CCB4 (Protein COFACTOR ASSEMBLY OF COMPLEX C SUBUNIT B CCB4, chloroplastic) in Arabidopsis thaliana

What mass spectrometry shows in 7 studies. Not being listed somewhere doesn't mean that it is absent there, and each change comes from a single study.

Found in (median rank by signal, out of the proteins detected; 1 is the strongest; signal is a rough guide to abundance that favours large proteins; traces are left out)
leaf — no. 1900 of 3700 (1 study)
seedling — no. 3400 of 5400 (4 studies, 3000 to 4200)
whole plant — no. 4800 of 10000 (1 study)

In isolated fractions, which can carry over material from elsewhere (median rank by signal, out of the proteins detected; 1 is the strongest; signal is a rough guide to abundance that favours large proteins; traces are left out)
chloroplasts — no. 1000 of 3700 (1 study)